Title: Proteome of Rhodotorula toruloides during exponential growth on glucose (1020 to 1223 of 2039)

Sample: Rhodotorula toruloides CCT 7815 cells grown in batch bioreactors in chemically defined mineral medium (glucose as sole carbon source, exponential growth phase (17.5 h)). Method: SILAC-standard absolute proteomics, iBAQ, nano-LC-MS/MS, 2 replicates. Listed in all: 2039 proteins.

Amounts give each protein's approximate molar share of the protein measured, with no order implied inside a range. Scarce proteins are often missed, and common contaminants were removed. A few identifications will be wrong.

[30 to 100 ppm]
AIM41 (Altered inheritance of mitochondria protein 41); ERB1 (Ribosome biogenesis protein ERB1); RHTO_00003 (Nucleolar protein Nop52 variant); RHTO_00107 (Myosin-1); RHTO_00158 (Magnesium-dependent phosphatase-1); RHTO_00167 (NADH dehydrogenase (Ubiquinone) Fe-S protein 2); RHTO_00226 (Trehalase); RHTO_00236 (UDP-glucose:glycoprotein glucosyltransferase); RHTO_00284 (Short-chain dehydrogenase/reductase SDR family protein); RHTO_00385 (Methylmalonate-semialdehyde dehydrogenase); RHTO_00414 (DJ-1 family protein).
RHTO_00447 (5-3 exoribonuclease 1); RHTO_00464 (Hexaprenyl-diphosphate synthase); RHTO_00609 (Ubiquitin-like domain-containing protein); RHTO_00719 (26S proteasome non-atpase regulatory subunit 3); RHTO_00758 (Mitochondrial large subunit ribosomal protein L49); RHTO_00762 (Protein MAK16); RHTO_00801 (Pre-mRNA-splicing factor Cwf21); RHTO_00806 (Aspartyl-tRNA synthetase); RHTO_00849 (CCR4-NOT transcription complex subunit 6); RHTO_00850 (ATPase assembly factor ATP10); RHTO_00878 (DNA-directed RNA polymerase subunit beta).
RHTO_00949 (Pyridoxal 4-dehydrogenase); RHTO_00950 (Protein of carbohydrate kinase, FGGY type family); RHTO_01114 (Diamine N-acetyltransferase); RHTO_01203 (Metacaspase CasA); RHTO_01265 (NADH dehydrogenase (Ubiquinone) Fe-S protein 3); RHTO_01398 (Ribosome assembly protein Noc2); RHTO_01413 (Exosome complex component RRP46); RHTO_01423 (Frataxin); RHTO_01469 (tRNA ligase); RHTO_01496 (AP-1 complex subunit gamma); RHTO_01498 (Cystathionine gamma-lyase).
RHTO_01502 (NEDD8-activating enzyme E1 regulatory subunit); RHTO_01518 (D-isomer specific 2-hydroxyacid dehydrogenase); RHTO_01636 (Autophagy-related protein 3); RHTO_01639 (Phosphoacetylglucosamine mutase); RHTO_01641 (Zinc finger, C2H2, LYAR-type protein); RHTO_01860 (CCR4-NOT transcription complex subunit 1); RHTO_02003 (Alpha/beta hydrolase); RHTO_02015 (Uncharacterized protein); RHTO_02050 (DNA/RNA helicase, DEAD/DEAH box type); RHTO_02085 (ATP-dependent Clp protease proteolytic subunit); RHTO_02090 (mRNA export factor).
RHTO_02094 (Proteasome subunit alpha type); RHTO_02152 (Protein transport protein SEC24); RHTO_02167 (Mitochondrial carrier protein); RHTO_02299 (Putative actin-binding protein); RHTO_02327 (DNA helicase); RHTO_02357 (Peptidase M20 domain-containing protein 2); RHTO_02561 (Uncharacterized protein); RHTO_02616 (O-acetylhomoserine aminocarboxypropyltransferase); RHTO_02745 (Ubiquitin carboxyl-terminal hydrolase 7); RHTO_02774 (DEAD/DEAH box type DNA/RNA helicase); RHTO_02778 (Glycylpeptide N-tetradecanoyltransferase).
RHTO_02781 (Polyadenylate-binding protein 2); RHTO_02844 (White collar 2 protein); RHTO_02848 (3-ketoacyl-CoA thiolase (POT1)); RHTO_02904 (Pre-mRNA branch site protein p14); RHTO_02924 (Amidophosphoribosyltransferase); RHTO_03024 (Transcription initiation factor tfiid complex 60 kDa subunit); RHTO_03041 (dTDP-glucose 4,6-dehydratase); RHTO_03052 (UPF0057 family protein); RHTO_03313 (RNA-binding protein Musashi); RHTO_03332 (DNA-directed RNA polymerase I subunit RPA49); RHTO_03384 (Mitochondrial tricarboxylate transporter, citrate transporter).
RHTO_03397 (Proteophosphoglycan ppg4); RHTO_03406 (D-lactaldehyde dehydrogenase); RHTO_03436 (Actin-related protein 2/3 complex subunit 5); RHTO_03473 (3-hydroxyacyl-CoA-dehydrogenase, mitochondrial); RHTO_03491 (Proteasome subunit alpha type); RHTO_03663 (50S ribosomal protein L10); RHTO_03696 (Small subunit ribosomal protein S16); RHTO_03788 (Carbohydrate esterase family 4 protein); RHTO_03913 (Monoglyceride lipase, YJU3-like protein); RHTO_03982 (Proteophosphoglycan ppg4); RHTO_04103 (1-aminocyclopropane-1-carboxylate synthase).
RHTO_04173 (Phosphoribosylaminoimidazolesuccinocarboxamide synthase); RHTO_04202 (TPR repeat containing protein); RHTO_04210 (Saccharolysin); RHTO_04475 (Zinc finger protein, U4/U6.U5 tri-snRNP component SNU23); RHTO_04490 (GPN-loop GTPase); RHTO_04583 (Survival factor 1); RHTO_04626 (DNA replication factor A subunit Ssb3); RHTO_04675 (Hva1_TUDOR domain-containing protein); RHTO_04835 (NAD+ diphosphatase); RHTO_04870 (Microsomal epoxide hydrolase); RHTO_04904 (Large subunit ribosomal protein L4).
RHTO_04989 (Mitochondrial fission 1 protein); RHTO_05209 (Eukaryotic translation initiation factor 3 subunit H); RHTO_05228 (SCP2 sterol-binding domain containing protein); RHTO_05325 (Vacuolar sorting protein VPS32); RHTO_05345 (ATP-dependent rrna helicase rrp3); RHTO_05376 (Trafficking protein particle complex subunit); RHTO_05410 (Nuclear protein SNF4); RHTO_05458 (Dienelactone hydrolase family protein); RHTO_05546 (Importin beta-2 subunit); RHTO_05728 (26S proteasome regulatory subunit N5); RHTO_05756 (50S ribosomal protein l17).
RHTO_05887 (Kinesin family member 1/13/14); RHTO_05895 (Ubiquitin carboxyl-terminal hydrolase); RHTO_05908 (dUTP pyrophosphatase); RHTO_06004 (Threonine dehydratase); RHTO_06020 (Class II aldolase/adducin domain containing protein); RHTO_06062 (Iron-sulfur cluster assembly protein); RHTO_06072 (Phosphotransferase); RHTO_06217 (SNF7 family protein, charged multivesicular body protein 2A); RHTO_06257 (Pre-mRNA-splicing factor CDC5/CEF1); RHTO_06273 (Phenylalanyl-tRNA synthetase beta chain); RHTO_06336 (Tubulin beta chain).
RHTO_06410 (Inorganic phosphate transporter); RHTO_06452 (Uracil phosphoribosyltransferase); RHTO_06538 (Delta-12 fatty acid desaturase); RHTO_06611 (COP9 signalosome complex subunit 2); RHTO_06643 (Pyridoxal phosphate phosphatase P); RHTO_06780 (Elongation factor 3); RHTO_06853 (Glucose/ribitol dehydrogenase); RHTO_06877 (rRNA processing protein); RHTO_06919 (Short-chain dehydrogenase/reductase SDR family protein); RHTO_06951 (SAM-dependent RNA methyltransferase family protein); RHTO_06986 (Ribosomal rna-processing protein 14, RRP14).
RHTO_07003 (Acetylornithine aminotransferase); RHTO_07037 (ABC-2 type transporter, pleiotropic drug resistance); RHTO_07146 (Mitochondrial ATPase, F1 complex, epsilon subunit); RHTO_07218 (Malic enzyme); RHTO_07325 (DNA damage-inducible v-SNARE binding protein Ddi1); RHTO_07439 (Cullin 1); RHTO_07486 (Thioredoxin); RHTO_07550 (Gluconate 5-dehydrogenase); RHTO_07560 (Peptidyl-prolyl isomerase domain and WD repeat-containing protein 1); RHTO_07590 (Mitochondrial NAD+ transporter); RHTO_07649 (Glycerol kinase).
RHTO_07696 (Cytochrome c heme lyase); RHTO_07759 (CCR4-NOT transcription complex subunit 2); RHTO_07763 (Anthranilate phosphoribosyltransferase); RHTO_07935 (WD repeat protein 70); RHTO_08014 (DNA-directed RNA polymerase subunit); RHTO_08040 (Glutamate-tRNA ligase); RHTO_08066 (Protein of gelsolin famlily); RHTO_08089 (Early meiotic induction protein 1); RHTO_08140 (Mitochondrial carrier protein); RHTO_08142 (Extracellular matrix protein FRAS1).

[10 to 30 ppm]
RHTO_00007 (3-methylcrotonyl-CoA carboxylase beta subunit); RHTO_00568 (Pre-mRNA-splicing helicase BRR2); RHTO_00624 (Methionyl-tRNA formyltransferase); RHTO_00781 (Cytochrome b5); RHTO_01065 (Nucleolar GTP-binding protein 2); RHTO_01241 (Serine/threonine-protein phosphatase); RHTO_01249 (Vacuolar protein sorting-associated protein VPS4); RHTO_01252 (C-22 sterol desaturase); RHTO_01444 (RNA-binding protein); RHTO_01494 (L-aminoadipate-semialdehyde dehydrogenase); RHTO_01521 (Cystathionine beta-synthase (Beta-thionase)); RHTO_01637 (Pre-mRNA-splicing factor ATP-dependent RNA helicase DHX15/PRP43); RHTO_01807 (rRNA binding protein); RHTO_02071 (DSS1/SEM1 family protein); RHTO_02221 (Uncharacterized protein); RHTO_02517 (Enoyl-CoA hydratase); RHTO_02571 (Mortality factor 4-like protein 1); RHTO_02645 (D-lactate dehydrogenase 2, mitochondrial); RHTO_02754 (Translocation protein); RHTO_02839 (3-hydroxyisobutyryl-CoA hydrolase, mitochondrial); RHTO_03073 (Nitrogen permease regulator 3); RHTO_03305 (AP complex subunit beta); RHTO_03470 (Zinc-binding oxidoreductase); RHTO_03495 (Pentatricopeptide repeat protein); RHTO_03589 (Transcription factor Mbp1).
RHTO_03701 (Glutamate decarboxylase); RHTO_03767 (SWI/SNF-related matrix-associated actin-dependent regulator of chromatin subfamily D); RHTO_03853 (Acyl-CoA-binding protein, ACBP); RHTO_04002 (Rho guanyl-nucleotide exchange factor); RHTO_04181 (Sorting nexin-41); RHTO_04201 (Monothiol glutaredoxin); RHTO_04342 (3-beta hydroxysteroid dehydrogenase/isomerase); RHTO_04494 (Non-specific serine/threonine protein kinase); RHTO_04548 (Uncharacterized protein); RHTO_04898 (Proteophosphoglycan ppg4); RHTO_05075 (Protein transport protein SEC31); RHTO_05197 (Dihydroorotate dehydrogenase (quinone), mitochondrial); RHTO_05200 (NAD dependent oxidoreductase); RHTO_05312 (Nucleolar GTP-binding protein); RHTO_05355 (Signal recognition particle subunit SRP68); RHTO_05382 (Peptidase S8 family protein); RHTO_05478 (NMT1/THI5-like domain containing protein); RHTO_05484 (Sterol transfer protein); RHTO_05490 (Tether containing UBX domain for GLUT4); RHTO_05586 (Transcriptional regulator); RHTO_05717 (DnaJ and TPR domain containing protein); RHTO_05742 (Prefoldin domain protein); RHTO_05955 (Protein arginine methyltransferase NDUFAF7); RHTO_06007 (DNA polymerase epsilon p12 subunit (Dna polymerase epsilon subunit 4)); RHTO_06169 (Arrestin/PY protein 1).
RHTO_06293 (DNA topoisomerase I); RHTO_06451 (Proteophosphoglycan ppg4); RHTO_06542 (Phosphoadenosine phosphosulfate reductase); RHTO_06672 (Cullin-associated NEDD8-dissociated protein 1); RHTO_06861 (Heat shock transcription factor); RHTO_06879 (Long-chain-alcohol oxidase); RHTO_07082 (NAD dependent oxidoreductase); RHTO_07233 (Replication factor C subunit 3); RHTO_07369 (Nucleolar protein 4); RHTO_07472 (Nucleoprotein TPR); RHTO_07640 (Mitochondrial large subunit ribosomal protein L4); RHTO_07832 (DNA helicase).